Title: pyrC' (Probable dihydroorotase-like protein), Helicobacter pylori

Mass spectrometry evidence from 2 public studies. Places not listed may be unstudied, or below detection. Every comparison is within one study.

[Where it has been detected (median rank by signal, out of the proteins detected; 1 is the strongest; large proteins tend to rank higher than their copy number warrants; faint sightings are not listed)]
• cultured cells — rank 490 of 1100 (2 studies, 460 to 520)

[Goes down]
• trypsin shaving vs no trypsin, 10 min, unfixed cells [shaving supernatant of live Helicobacter pylori strain J99 cells]: 1.5× (n=4)
• trypsin shaving vs no trypsin, 20 min, unfixed cells [shaving supernatant of live Helicobacter pylori strain J99 cells]: 1.7× (n=4)
• trypsin shaving vs no trypsin, 30 min, unfixed cells [shaving supernatant of live Helicobacter pylori strain J99 cells]: 1.6× (n=4)